NPL4-like protein (Os01g0377700), Oryza sativa [Q9AS33]

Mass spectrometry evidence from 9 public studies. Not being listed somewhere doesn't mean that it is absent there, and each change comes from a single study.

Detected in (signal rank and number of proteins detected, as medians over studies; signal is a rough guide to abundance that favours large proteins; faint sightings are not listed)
leaf (Oryza sativa with Magnaporthe oryzae); rank 440 of 2300 (1 study)
anther; rank 560 of 1700 (1 study)
leaf; rank 1500 of 6800 (6 studies, 500 to 2500)
shoot (Oryza sativa with Rhizoctonia solani); rank 1300 of 4300 (1 study)
seed; rank 1700 of 6000 (1 study)
shoot; rank 1500 of 4300 (1 study)
seedling; rank 2600 of 4200 (1 study)